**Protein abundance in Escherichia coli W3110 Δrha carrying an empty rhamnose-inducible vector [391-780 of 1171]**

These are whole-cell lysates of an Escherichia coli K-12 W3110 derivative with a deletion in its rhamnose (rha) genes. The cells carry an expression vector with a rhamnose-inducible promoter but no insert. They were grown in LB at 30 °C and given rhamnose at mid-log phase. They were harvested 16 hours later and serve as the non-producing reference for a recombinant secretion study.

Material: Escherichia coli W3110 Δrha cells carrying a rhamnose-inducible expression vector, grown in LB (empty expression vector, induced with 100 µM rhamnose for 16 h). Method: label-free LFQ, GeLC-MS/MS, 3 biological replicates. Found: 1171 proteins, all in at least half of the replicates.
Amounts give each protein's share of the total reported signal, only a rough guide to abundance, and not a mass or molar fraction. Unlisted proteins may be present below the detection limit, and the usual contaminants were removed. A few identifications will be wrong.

| symbol | description | share (%) | seen in |
| --- | --- | --- | --- |
| minE | Cell division topological specificity factor | 0.028 | 3/3 |
| rhlB | ATP-dependent RNA helicase RhlB | 0.028 | 3/3 |
| mlaC | Intermembrane phospholipid transport system binding protein MlaC | 0.028 | 3/3 |
| fadD | Long-chain-fatty-acid--CoA ligase | 0.028 | 3/3 |
| galU | UTP--glucose-1-phosphate uridylyltransferase | 0.028 | 3/3 |
| dcyD | D-cysteine desulfhydrase | 0.028 | 3/3 |
| luxS | S-ribosylhomocysteine lyase | 0.028 | 3/3 |
| flgK | Flagellar hook-associated protein 1 | 0.027 | 3/3 |
| lsrD | Autoinducer 2 import system permease protein LsrD | 0.027 | 3/3 |
| prpD | 2-methylcitrate dehydratase | 0.027 | 3/3 |
| prlC | Oligopeptidase A | 0.027 | 3/3 |
| rlmE | Ribosomal RNA large subunit methyltransferase E | 0.027 | 3/3 |
| apt | Adenine phosphoribosyltransferase | 0.027 | 3/3 |
| glf | UDP-galactopyranose mutase | 0.027 | 3/3 |
| dcp | Dipeptidyl carboxypeptidase | 0.026 | 3/3 |
| nagB | Glucosamine-6-phosphate deaminase | 0.026 | 3/3 |
| ldhA | D-lactate dehydrogenase | 0.026 | 3/3 |
| fabD | Malonyl CoA-acyl carrier protein transacylase | 0.026 | 3/3 |
| mdoG | Glucans biosynthesis protein G | 0.026 | 3/3 |
| yebC | Probable transcriptional regulatory protein YebC | 0.026 | 3/3 |
| rihA | Pyrimidine-specific ribonucleoside hydrolase RihA | 0.025 | 3/3 |
| nagD | Ribonucleotide monophosphatase NagD | 0.025 | 3/3 |
| oppD | Oligopeptide transport ATP-binding protein OppD | 0.025 | 3/3 |
| maeA | NAD-dependent malic enzyme | 0.025 | 3/3 |
| frr | Ribosome-recycling factor | 0.025 | 3/3 |
| fumC | Fumarate hydratase class II | 0.025 | 3/3 |
| fxsA | UPF0716 protein FxsA | 0.025 | 3/3 |
| patD | Gamma-aminobutyraldehyde dehydrogenase | 0.025 | 3/3 |
| yeeZ | Protein YeeZ | 0.025 | 3/3 |
| cysJ | Sulfite reductase [NADPH] flavoprotein alpha-component | 0.025 | 3/3 |
| ltaE | Low specificity L-threonine aldolase | 0.025 | 3/3 |
| pdxB | Erythronate-4-phosphate dehydrogenase | 0.025 | 3/3 |
| osmE | Osmotically-inducible putative lipoprotein OsmE | 0.025 | 3/3 |
| degP | Periplasmic serine endoprotease DegP | 0.024 | 3/3 |
| lpoB | Penicillin-binding protein activator LpoB | 0.024 | 3/3 |
| ychF | Ribosome-binding ATPase YchF | 0.024 | 3/3 |
| yfgM | Ancillary SecYEG translocon subunit | 0.024 | 3/3 |
| yceH | UPF0502 protein YceH | 0.024 | 3/3 |
| ligA | DNA ligase | 0.024 | 3/3 |
| ompT | Protease 7 | 0.024 | 3/3 |
| rmf | Ribosome modulation factor | 0.024 | 3/3 |
| prmB | Ribosomal protein uL3 glutamine methyltransferase | 0.023 | 3/3 |
| serC | Phosphoserine aminotransferase | 0.023 | 3/3 |
| glyQ | Glycine--tRNA ligase alpha subunit | 0.023 | 3/3 |
| agp | Glucose-1-phosphatase | 0.023 | 3/3 |
| wzzB | Chain length determinant protein | 0.023 | 3/3 |
| lptB | Lipopolysaccharide export system ATP-binding protein LptB | 0.023 | 3/3 |
| ydcI | Uncharacterized HTH-type transcriptional regulator YdcI | 0.023 | 3/3 |
| ydhF | Oxidoreductase YdhF | 0.022 | 3/3 |
| yiaF | Uncharacterized protein YiaF | 0.022 | 3/3 |
| fdhE | Protein FdhE | 0.022 | 3/3 |
| rpiA | Ribose-5-phosphate isomerase A | 0.022 | 3/3 |
| mlaA | Intermembrane phospholipid transport system lipoprotein MlaA | 0.022 | 3/3 |
| patZ | Peptidyl-lysine N-acetyltransferase PatZ | 0.022 | 3/3 |
| yfbU | UPF0304 protein YfbU | 0.022 | 3/3 |
| pmbA | Metalloprotease PmbA | 0.022 | 3/3 |
| elbB | Glyoxalase ElbB | 0.022 | 3/3 |
| trpA | Tryptophan synthase alpha chain | 0.022 | 3/3 |
| upp | Uracil phosphoribosyltransferase | 0.022 | 3/3 |
| hldE | Bifunctional protein HldE | 0.022 | 3/3 |
| yhgF | Protein YhgF | 0.021 | 3/3 |
| mukE | Chromosome partition protein MukE | 0.021 | 3/3 |
| map | Methionine aminopeptidase | 0.021 | 3/3 |
| manA | Mannose-6-phosphate isomerase | 0.021 | 3/3 |
| engB | Probable GTP-binding protein EngB | 0.021 | 3/3 |
| tsx | Nucleoside-specific channel-forming protein Tsx | 0.021 | 3/3 |
| oppF | Oligopeptide transport ATP-binding protein OppF | 0.021 | 3/3 |
| nfsB | Oxygen-insensitive NAD(P)H nitroreductase | 0.021 | 3/3 |
| glcG | Protein GlcG | 0.021 | 3/3 |
| degQ | Periplasmic pH-dependent serine endoprotease DegQ | 0.021 | 3/3 |
| argS | Arginine--tRNA ligase | 0.021 | 3/3 |
| astD | N-succinylglutamate 5-semialdehyde dehydrogenase | 0.02 | 3/3 |
| cheB | Protein-glutamate methylesterase/protein-glutamine glutaminase | 0.02 | 3/3 |
| mog | Molybdopterin adenylyltransferase | 0.02 | 3/3 |
| ygeW | Putative carbamoyltransferase YgeW | 0.02 | 3/3 |
| btuB | Vitamin B12 transporter BtuB | 0.02 | 3/3 |
| dppD | Dipeptide transport ATP-binding protein DppD | 0.02 | 3/3 |
| prfB | Peptide chain release factor RF2 | 0.02 | 3/3 |
| hrpA | ATP-dependent RNA helicase HrpA | 0.02 | 3/3 |
| yibN | Uncharacterized protein YibN | 0.02 | 3/3 |
| nadE | NH(3)-dependent NAD(+) synthetase | 0.02 | 3/3 |
| yhbS | Uncharacterized N-acetyltransferase YhbS | 0.02 | 3/3 |
| chiQ | Uncharacterized lipoprotein ChiQ | 0.02 | 3/3 |
| hisS | Histidine--tRNA ligase | 0.02 | 3/3 |
| rpsS | Small ribosomal subunit protein uS19 | 0.02 | 3/3 |
| fliL | Flagellar protein FliL | 0.019 | 3/3 |
| mutS | DNA mismatch repair protein MutS | 0.019 | 3/3 |
| can | Carbonic anhydrase 2 | 0.019 | 3/3 |
| pdxJ | Pyridoxine 5'-phosphate synthase | 0.019 | 3/3 |
| gstB | Glutathione S-transferase GstB | 0.019 | 3/3 |
| clpX | ATP-dependent Clp protease ATP-binding subunit ClpX | 0.019 | 3/3 |
| cysB | HTH-type transcriptional regulator CysB | 0.019 | 3/3 |
| ptsP | Phosphoenolpyruvate-dependent phosphotransferase system | 0.019 | 3/3 |
| pspA | Phage shock protein A | 0.019 | 3/3 |
| pepQ | Xaa-Pro dipeptidase | 0.018 | 3/3 |
| prpC | 2-methylcitrate synthase | 0.018 | 3/3 |
| mtfA | Mlc titration factor A | 0.018 | 3/3 |
| flgH | Flagellar L-ring protein | 0.018 | 3/3 |
| rnb | Exoribonuclease 2 | 0.018 | 3/3 |
| ulaD | 3-keto-L-gulonate-6-phosphate decarboxylase UlaD | 0.018 | 3/3 |
| cysI | Sulfite reductase [NADPH] hemoprotein beta-component | 0.018 | 3/3 |
| kilR | Killing protein KilR | 0.018 | 3/3 |
| rsmC | Ribosomal RNA small subunit methyltransferase C | 0.018 | 3/3 |
| relA | GTP pyrophosphokinase | 0.018 | 3/3 |
| treC | Trehalose-6-phosphate hydrolase | 0.018 | 3/3 |
| dcd | dCTP deaminase | 0.017 | 3/3 |
| cysP | Thiosulfate-binding protein | 0.017 | 3/3 |
| glgA | Glycogen synthase | 0.017 | 3/3 |
| lptE | LPS-assembly lipoprotein LptE | 0.017 | 3/3 |
| glk | Glucokinase | 0.017 | 3/3 |
| pdxH | Pyridoxine/pyridoxamine 5'-phosphate oxidase | 0.017 | 3/3 |
| ybjP | Uncharacterized lipoprotein YbjP | 0.017 | 3/3 |
| ycbX | Uncharacterized protein YcbX | 0.017 | 3/3 |
| surA | Chaperone SurA | 0.017 | 3/3 |
| hdhA | 7alpha-hydroxysteroid dehydrogenase | 0.017 | 3/3 |
| cheZ | Protein phosphatase CheZ | 0.017 | 3/3 |
| yqjD | Uncharacterized protein YqjD | 0.016 | 3/3 |
| yfcH | Epimerase family protein YfcH | 0.016 | 3/3 |
| dxs | 1-deoxy-D-xylulose-5-phosphate synthase | 0.016 | 3/3 |
| rpsP | Small ribosomal subunit protein bS16 | 0.016 | 3/3 |
| fabF | 3-oxoacyl-[acyl-carrier-protein] synthase 2 | 0.016 | 3/3 |
| serA | D-3-phosphoglycerate dehydrogenase | 0.016 | 3/3 |
| fliF | Flagellar M-ring protein | 0.016 | 3/3 |
| trpS | Tryptophan--tRNA ligase | 0.016 | 3/3 |
| yhhX | Uncharacterized oxidoreductase YhhX | 0.016 | 3/3 |
| purB | Adenylosuccinate lyase | 0.016 | 3/3 |
| nuoI | NADH-quinone oxidoreductase subunit I | 0.016 | 3/3 |
| gpt | Xanthine-guanine phosphoribosyltransferase | 0.016 | 3/3 |
| yfiF | Uncharacterized tRNA/rRNA methyltransferase YfiF | 0.016 | 3/3 |
| lacZ | Beta-galactosidase | 0.015 | 3/3 |
| ffh | Signal recognition particle protein | 0.015 | 3/3 |
| ihfB | Integration host factor subunit beta | 0.015 | 3/3 |
| corC | Magnesium and cobalt efflux protein CorC | 0.015 | 3/3 |
| recC | RecBCD enzyme subunit RecC | 0.015 | 3/3 |
| mrp | Iron-sulfur cluster carrier protein | 0.015 | 3/3 |
| murA | UDP-N-acetylglucosamine 1-carboxyvinyltransferase | 0.015 | 3/3 |
| fldA | Flavodoxin 1 | 0.015 | 3/3 |
| tyrB | Aromatic-amino-acid aminotransferase | 0.015 | 3/3 |
| glgC | Glucose-1-phosphate adenylyltransferase | 0.015 | 3/3 |
| yadG | Uncharacterized ABC transporter ATP-binding protein YadG | 0.015 | 3/3 |
| yjhU | Uncharacterized transcriptional regulator YjhU | 0.015 | 3/3 |
| ndh | Type II NADH:quinone oxidoreductase | 0.015 | 3/3 |
| nlpD | Murein hydrolase activator NlpD | 0.015 | 3/3 |
| moaB | Molybdenum cofactor biosynthesis protein B | 0.015 | 3/3 |
| lldD | L-lactate dehydrogenase | 0.015 | 3/3 |
| gpsA | Glycerol-3-phosphate dehydrogenase [NAD(P)+] | 0.015 | 3/3 |
| cysE | Serine acetyltransferase | 0.015 | 3/3 |
| proV | Glycine betaine/proline betaine transport system ATP-binding protein ProV | 0.015 | 3/3 |
| ilvE | Branched-chain-amino-acid aminotransferase | 0.015 | 3/3 |
| hemB | Delta-aminolevulinic acid dehydratase | 0.015 | 3/3 |
| bglX | Periplasmic beta-glucosidase | 0.015 | 3/3 |
| trmJ | tRNA (cytidine/uridine-2'-O-)-methyltransferase TrmJ | 0.015 | 3/3 |
| ygiM | Uncharacterized protein YgiM | 0.015 | 3/3 |
| ygfM | Uncharacterized protein YgfM | 0.015 | 3/3 |
| chrR | Quinone reductase | 0.015 | 3/3 |
| yhaJ | Probable HTH-type transcriptional regulator YhaJ | 0.015 | 3/3 |
| ybiB | Uncharacterized protein YbiB | 0.014 | 3/3 |
| nusG | Transcription termination/antitermination protein NusG | 0.014 | 3/3 |
| cysH | Phosphoadenosine 5'-phosphosulfate reductase | 0.014 | 3/3 |
| aroC | Chorismate synthase | 0.014 | 3/3 |
| yfhM | Alpha-2-macroglobulin | 0.014 | 3/3 |
| trxB | Thioredoxin reductase | 0.014 | 3/3 |
| uvrA | UvrABC system protein A | 0.014 | 3/3 |
| yejK | Nucleoid-associated protein YejK | 0.014 | 3/3 |
| slyA | Transcriptional regulator SlyA | 0.014 | 3/3 |
| fliM | Flagellar motor switch protein FliM | 0.014 | 3/3 |
| ghrB | Glyoxylate/hydroxypyruvate reductase B | 0.014 | 3/3 |
| parC | DNA topoisomerase 4 subunit A | 0.014 | 3/3 |
| hslO | 33 kDa chaperonin | 0.014 | 3/3 |
| yffS | Uncharacterized protein YffS | 0.014 | 3/3 |
| fadR | Fatty acid metabolism regulator protein | 0.013 | 3/3 |
| glmU | Bifunctional protein GlmU | 0.013 | 3/3 |
| yecD | Isochorismatase family protein YecD | 0.013 | 3/3 |
| queC | 7-cyano-7-deazaguanine synthase | 0.013 | 3/3 |
| kgtP | Alpha-ketoglutarate permease | 0.013 | 3/3 |
| tmaR | Pole-localizer protein TmaR | 0.013 | 3/3 |
| yciO | Uncharacterized protein YciO | 0.013 | 3/3 |
| yeiP | Elongation factor P-like protein | 0.013 | 3/3 |
| rfbD | dTDP-4-dehydrorhamnose reductase | 0.013 | 3/3 |
| lolB | Outer-membrane lipoprotein LolB | 0.013 | 3/3 |
| glaH | Glutarate 2-hydroxylase | 0.013 | 3/3 |
| betB | Betaine aldehyde dehydrogenase | 0.013 | 3/3 |
| ppnN | Pyrimidine/purine nucleotide 5'-monophosphate nucleosidase | 0.013 | 3/3 |
| glnE | Bifunctional glutamine synthetase adenylyltransferase/adenylyl-removing enzyme | 0.013 | 3/3 |
| secD | Protein translocase subunit SecD | 0.013 | 3/3 |
| nagA | N-acetylglucosamine-6-phosphate deacetylase | 0.013 | 3/3 |
| yedD | Uncharacterized lipoprotein YedD | 0.013 | 3/3 |
| potA | Spermidine/putrescine import ATP-binding protein PotA | 0.012 | 3/3 |
| qorA | Quinone oxidoreductase 1 | 0.012 | 3/3 |
| msrC | Free methionine-R-sulfoxide reductase | 0.012 | 3/3 |
| rbfA | 30S ribosome-binding factor | 0.012 | 3/3 |
| gatD | Galactitol 1-phosphate 5-dehydrogenase | 0.012 | 3/3 |
| rluC | Ribosomal large subunit pseudouridine synthase C | 0.012 | 3/3 |
| zapB | Cell division protein ZapB | 0.012 | 3/3 |
| pyrH | Uridylate kinase | 0.012 | 3/3 |
| proB | Glutamate 5-kinase | 0.012 | 3/3 |
| der | GTPase Der | 0.012 | 3/3 |
| mipA | MltA-interacting protein | 0.012 | 2/3 |
| mppA | Periplasmic murein peptide-binding protein MppA | 0.012 | 3/3 |
| rimM | Ribosome maturation factor RimM | 0.012 | 3/3 |
| nusB | Transcription antitermination protein NusB | 0.012 | 3/3 |
| yghU | Disulfide-bond oxidoreductase YghU | 0.012 | 3/3 |
| yafC | Uncharacterized HTH-type transcriptional regulator YafC | 0.012 | 3/3 |
| rob | Right origin-binding protein | 0.012 | 3/3 |
| hscA | Chaperone protein HscA | 0.012 | 3/3 |
| nlpA | Lipoprotein 28 | 0.012 | 3/3 |
| lolD | Lipoprotein-releasing system ATP-binding protein LolD | 0.012 | 3/3 |
| yrdA | Protein YrdA | 0.012 | 3/3 |
| arcB | Aerobic respiration control sensor protein ArcB | 0.012 | 3/3 |
| yqhD | NADPH-dependent aldehyde reductase YqhD | 0.012 | 3/3 |
| fliN | Flagellar motor switch protein FliN | 0.011 | 3/3 |
| lsrB | Autoinducer 2-binding protein LsrB | 0.011 | 3/3 |
| purC | Phosphoribosylaminoimidazole-succinocarboxamide synthase | 0.011 | 3/3 |
| rpe | Ribulose-phosphate 3-epimerase | 0.011 | 3/3 |
| fucO | Lactaldehyde reductase | 0.011 | 3/3 |
| rsgA | Small ribosomal subunit biogenesis GTPase RsgA | 0.011 | 3/3 |
| uxuB | D-mannonate oxidoreductase | 0.011 | 3/3 |
| tas | Protein tas | 0.011 | 3/3 |
| yniA | Probable ketoamine kinase YniA | 0.011 | 3/3 |
| tktB | Transketolase 2 | 0.011 | 3/3 |
| aroB | 3-dehydroquinate synthase | 0.011 | 3/3 |
| pncC | Nicotinamide-nucleotide amidohydrolase PncC | 0.011 | 3/3 |
| rlmL | Ribosomal RNA large subunit methyltransferase K/L | 0.011 | 3/3 |
| grxB | Glutaredoxin 2 | 0.011 | 3/3 |
| yggE | Uncharacterized protein YggE | 0.011 | 3/3 |
| iadA | Isoaspartyl dipeptidase | 0.011 | 3/3 |
| aes | Acetyl esterase | 0.011 | 3/3 |
| cnu | OriC-binding nucleoid-associated protein | 0.011 | 3/3 |
| psd | Phosphatidylserine decarboxylase proenzyme | 0.011 | 3/3 |
| wzyE | Probable ECA polymerase | 0.011 | 3/3 |
| fruB | Multiphosphoryl transfer protein | 0.011 | 3/3 |
| fhuA | Ferrichrome outer membrane transporter/phage receptor | 0.011 | 3/3 |
| bcp | Peroxiredoxin Bcp | 0.011 | 3/3 |
| hisB | Histidine biosynthesis bifunctional protein HisB | 0.011 | 3/3 |
| azoR | FMN-dependent NADH:quinone oxidoreductase | 0.011 | 3/3 |
| rnc | Ribonuclease 3 | 0.01 | 3/3 |
| ycaC | Probable hydrolase YcaC | 0.01 | 3/3 |
| rcsD | Phosphotransferase RcsD | 0.01 | 3/3 |
| rapZ | RNase adapter protein RapZ | 0.01 | 3/3 |
| pntA | NAD(P) transhydrogenase subunit alpha | 0.01 | 3/3 |
| flgE | Flagellar hook protein FlgE | 0.01 | 3/3 |
| cspD | Cold shock-like protein CspD | 0.01 | 3/3 |
| narP | Nitrate/nitrite response regulator protein NarP | 0.01 | 3/3 |
| ybiT | Probable ATP-binding protein YbiT | 0.01 | 3/3 |
| glnB | Nitrogen regulatory protein P-II 1 | 0.01 | 3/3 |
| ycaO | Ribosomal protein S12 methylthiotransferase accessory factor YcaO | 0.01 | 3/3 |
| hisG | ATP phosphoribosyltransferase | 0.01 | 3/3 |
| pyrB | Aspartate carbamoyltransferase catalytic subunit | 0.01 | 3/3 |
| trmA | tRNA/tmRNA (uracil-C(5))-methyltransferase | 0.01 | 3/3 |
| rsmH | Ribosomal RNA small subunit methyltransferase H | 0.01 | 3/3 |
| purR | HTH-type transcriptional repressor PurR | 0.01 | 3/3 |
| fmt | Methionyl-tRNA formyltransferase | 0.01 | 3/3 |
| aceK | Isocitrate dehydrogenase kinase/phosphatase | 0.01 | 3/3 |
| cspE | Cold shock-like protein CspE | 0.01 | 3/3 |
| cydA | Cytochrome bd-I ubiquinol oxidase subunit 1 | 0.01 | 3/3 |
| yahK | Aldehyde reductase YahK | 0.01 | 3/3 |
| hflD | High frequency lysogenization protein HflD | 0.01 | 3/3 |
| nlpI | Lipoprotein NlpI | 0.01 | 3/3 |
| ydcS | Bifunctional polyhydroxybutyrate synthase / ABC transporter periplasmic binding protein | 0.01 | 3/3 |
| seqA | Negative modulator of initiation of replication | 0.0099 | 3/3 |
| atpC | ATP synthase epsilon chain | 0.0099 | 3/3 |
| mrcB | Penicillin-binding protein 1B | 0.0099 | 3/3 |
| ddlB | D-alanine--D-alanine ligase B | 0.0099 | 3/3 |
| narL | Nitrate/nitrite response regulator protein NarL | 0.0099 | 3/3 |
| rpmC | Large ribosomal subunit protein uL29 | 0.0099 | 2/3 |
| plsB | Glycerol-3-phosphate acyltransferase | 0.0097 | 3/3 |
| malT | HTH-type transcriptional regulator MalT | 0.0096 | 3/3 |
| ycgR | Flagellar brake protein YcgR | 0.0096 | 3/3 |
| yajO | 1-deoxyxylulose-5-phosphate synthase YajO | 0.0096 | 3/3 |
| proA | Gamma-glutamyl phosphate reductase | 0.0096 | 3/3 |
| folD | Bifunctional protein FolD | 0.0095 | 3/3 |
| argP | HTH-type transcriptional regulator ArgP | 0.0094 | 3/3 |
| lpxD | UDP-3-O-(3-hydroxymyristoyl)glucosamine N-acyltransferase | 0.0094 | 3/3 |
| wzzE | ECA polysaccharide chain length modulation protein | 0.0094 | 3/3 |
| modE | DNA-binding transcriptional dual regulator ModE | 0.0094 | 3/3 |
| srlD | Sorbitol-6-phosphate 2-dehydrogenase | 0.0093 | 3/3 |
| curA | NADPH-dependent curcumin reductase | 0.0093 | 3/3 |
| gshB | Glutathione synthetase | 0.0093 | 3/3 |
| rdgB | dITP/XTP pyrophosphatase | 0.0093 | 3/3 |
| nuoE | NADH-quinone oxidoreductase subunit E | 0.0092 | 3/3 |
| bglA | 6-phospho-beta-glucosidase BglA | 0.0092 | 3/3 |
| yidA | Sugar phosphatase YidA | 0.0092 | 3/3 |
| astB | N-succinylarginine dihydrolase | 0.0091 | 3/3 |
| purL | Phosphoribosylformylglycinamidine synthase | 0.0091 | 3/3 |
| yihX | Alpha-D-glucose 1-phosphate phosphatase YihX | 0.0091 | 3/3 |
| ybhS | Probable multidrug ABC transporter permease YbhS | 0.0091 | 3/3 |
| osmC | Peroxiredoxin OsmC | 0.0091 | 3/3 |
| pth | Peptidyl-tRNA hydrolase | 0.009 | 3/3 |
| usg | USG-1 protein | 0.009 | 3/3 |
| trpB | Tryptophan synthase beta chain | 0.0089 | 3/3 |
| proC | Pyrroline-5-carboxylate reductase | 0.0089 | 3/3 |
| srmB | ATP-dependent RNA helicase SrmB | 0.0089 | 3/3 |
| tyrS | Tyrosine--tRNA ligase | 0.0089 | 3/3 |
| nrdB | Ribonucleoside-diphosphate reductase 1 subunit beta | 0.0089 | 3/3 |
| treB | PTS system trehalose-specific EIIBC component | 0.0089 | 3/3 |
| phoU | Phosphate-specific transport system accessory protein PhoU | 0.0089 | 3/3 |
| trxA | Thioredoxin 1 | 0.0088 | 3/3 |
| manZ | PTS system mannose-specific EIID component | 0.0088 | 3/3 |
| frmA | S-(hydroxymethyl)glutathione dehydrogenase | 0.0088 | 3/3 |
| nagE | PTS system N-acetylglucosamine-specific EIICBA component | 0.0088 | 2/3 |
| erpA | Iron-sulfur cluster insertion protein ErpA | 0.0087 | 3/3 |
| thyA | Thymidylate synthase | 0.0087 | 3/3 |
| yjcH | Inner membrane protein YjcH | 0.0086 | 3/3 |
| astA | Arginine N-succinyltransferase | 0.0086 | 3/3 |
| yfeY | Uncharacterized protein YfeY | 0.0085 | 3/3 |
| tcyN | L-cystine transport system ATP-binding protein TcyN | 0.0085 | 3/3 |
| pheA | Bifunctional chorismate mutase/prephenate dehydratase | 0.0085 | 3/3 |
| fliA | RNA polymerase sigma factor FliA | 0.0085 | 3/3 |
| ssnA | Putative aminohydrolase SsnA | 0.0084 | 3/3 |
| yebE | Inner membrane protein YebE | 0.0084 | 3/3 |
| ykgG | Uncharacterized protein YkgG | 0.0084 | 3/3 |
| guaC | GMP reductase | 0.0084 | 3/3 |
| rpmE | Large ribosomal subunit protein bL31 | 0.0084 | 3/3 |
| ybaK | Cys-tRNA(Pro)/Cys-tRNA(Cys) deacylase YbaK | 0.0083 | 3/3 |
| nrdR | Transcriptional repressor NrdR | 0.0083 | 3/3 |
| ppk | Polyphosphate kinase | 0.0083 | 3/3 |
| cdd | Cytidine deaminase | 0.0082 | 3/3 |
| hyfG | Hydrogenase-4 component G | 0.0082 | 2/3 |
| mdoD | Glucans biosynthesis protein D | 0.0082 | 3/3 |
| rsd | Regulator of sigma D | 0.0082 | 3/3 |
| malM | Maltose operon periplasmic protein | 0.0081 | 3/3 |
| frdA | Fumarate reductase flavoprotein subunit | 0.0081 | 3/3 |
| argH | Argininosuccinate lyase | 0.0081 | 3/3 |
| talA | Transaldolase A | 0.0081 | 3/3 |
| hflX | GTPase HflX | 0.0081 | 3/3 |
| rbsK | Ribokinase | 0.0081 | 3/3 |
| moeA | Molybdopterin molybdenumtransferase | 0.008 | 3/3 |
| mtlA | PTS system mannitol-specific EIICBA component | 0.008 | 3/3 |
| tamB | Translocation and assembly module subunit TamB | 0.008 | 3/3 |
| kdgK | 2-dehydro-3-deoxygluconokinase | 0.0079 | 3/3 |
| gutQ | Arabinose 5-phosphate isomerase GutQ | 0.0079 | 3/3 |
| rsuA | Ribosomal small subunit pseudouridine synthase A | 0.0079 | 3/3 |
| lexA | LexA repressor | 0.0079 | 3/3 |
| yicH | AsmA family protein YicH | 0.0079 | 3/3 |
| ylaC | Inner membrane protein YlaC | 0.0079 | 3/3 |
| greA | Transcription elongation factor GreA | 0.0079 | 3/3 |
| sspB | Stringent starvation protein B | 0.0079 | 3/3 |
| rodZ | Cytoskeleton protein RodZ | 0.0078 | 3/3 |
| ycdX | Probable phosphatase YcdX | 0.0078 | 3/3 |
| matP | Macrodomain Ter protein | 0.0077 | 3/3 |
| flgG | Flagellar basal-body rod protein FlgG | 0.0077 | 3/3 |
| surE | 5'/3'-nucleotidase SurE | 0.0077 | 3/3 |
| secG | Protein-export membrane protein SecG | 0.0076 | 3/3 |
| fabY | Probable acyltransferase FabY | 0.0076 | 3/3 |
| amn | AMP nucleosidase | 0.0076 | 3/3 |
| gpr | L-glyceraldehyde 3-phosphate reductase | 0.0076 | 3/3 |
| lipA | Lipoyl synthase | 0.0076 | 3/3 |
| ybhC | Putative acyl-CoA thioester hydrolase YbhC | 0.0075 | 3/3 |
| mglA | Galactose/methyl galactoside import ATP-binding protein MglA | 0.0075 | 3/3 |
| qmcA | Protein QmcA | 0.0075 | 3/3 |
| folX | Dihydroneopterin triphosphate 2'-epimerase | 0.0075 | 3/3 |
| deoA | Thymidine phosphorylase | 0.0075 | 3/3 |
| eco | Ecotin | 0.0075 | 3/3 |
| nuoA | NADH-quinone oxidoreductase subunit A | 0.0075 | 3/3 |
| ilvB | Acetolactate synthase isozyme 1 large subunit | 0.0074 | 3/3 |
| ftsE | Cell division ATP-binding protein FtsE | 0.0074 | 3/3 |
| blc | Outer membrane lipoprotein Blc | 0.0074 | 3/3 |
| yfeX | Dye-decolorizing peroxidase YfeX | 0.0074 | 3/3 |
| purU | Formyltetrahydrofolate deformylase | 0.0074 | 3/3 |
| ygiN | Probable quinol monooxygenase YgiN | 0.0073 | 3/3 |
| ghrA | Glyoxylate/hydroxypyruvate reductase A | 0.0073 | 3/3 |
| ushA | Protein UshA | 0.0073 | 3/3 |
| uvrB | UvrABC system protein B | 0.0073 | 3/3 |
| fliH | Flagellar assembly protein FliH | 0.0073 | 3/3 |
| ygdI | Uncharacterized lipoprotein YgdI | 0.0073 | 3/3 |
| glcE | Glycolate oxidase subunit GlcE | 0.0072 | 3/3 |
| sdaA | L-serine dehydratase 1 | 0.0072 | 3/3 |
| pyrC | Dihydroorotase | 0.0071 | 3/3 |
| ybaB | Nucleoid-associated protein YbaB | 0.0071 | 3/3 |
| dnaE | DNA polymerase III subunit alpha | 0.0071 | 3/3 |
| ybhG | UPF0194 membrane protein YbhG | 0.0071 | 3/3 |
| nrdD | Anaerobic ribonucleoside-triphosphate reductase | 0.0071 | 3/3 |
| fabR | HTH-type transcriptional repressor FabR | 0.007 | 3/3 |
| damX | Cell division protein DamX | 0.007 | 3/3 |
| pgl | 6-phosphogluconolactonase | 0.007 | 3/3 |
| htpX | Protease HtpX | 0.007 | 3/3 |
| modA | Molybdate-binding protein ModA | 0.007 | 3/3 |
| slt | Soluble lytic murein transglycosylase | 0.0069 | 3/3 |
| ydcL | Uncharacterized lipoprotein YdcL | 0.0069 | 3/3 |
| rraB | Regulator of ribonuclease activity B | 0.0068 | 3/3 |
| hisJ | Histidine-binding periplasmic protein | 0.0068 | 3/3 |
| fecA | Fe(3+) dicitrate transport protein FecA | 0.0068 | 3/3 |
| asmA | Protein AsmA | 0.0067 | 3/3 |
| yciT | Uncharacterized HTH-type transcriptional regulator YciT | 0.0067 | 3/3 |
| xdhB | Putative xanthine dehydrogenase FAD-binding subunit XdhB | 0.0067 | 3/3 |
| sdhD | Succinate dehydrogenase hydrophobic membrane anchor subunit | 0.0067 | 3/3 |
| yjiA | Zinc chaperone YjiA | 0.0067 | 3/3 |
| prfC | Peptide chain release factor RF3 | 0.0066 | 3/3 |
| fdoH | Formate dehydrogenase-O iron-sulfur subunit | 0.0066 | 3/3 |
| rseB | Sigma-E factor regulatory protein RseB | 0.0066 | 3/3 |